**Cricetulus griseus CgPICR_007649 (Proteasome subunit beta)**

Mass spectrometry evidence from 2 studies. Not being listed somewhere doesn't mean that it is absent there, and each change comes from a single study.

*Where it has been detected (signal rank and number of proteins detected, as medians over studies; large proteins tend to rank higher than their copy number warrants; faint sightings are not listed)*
- CHO cells — no. 230 of 1100 (1 study)
- V79 cells — no. 360 of 2200 (1 study)

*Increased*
- concentrated feed (hyperosmolality) vs control medium addition, day 8 [CHO DP-12 cells in fed-batch suspension culture, day 8]: 1.8× (n=4)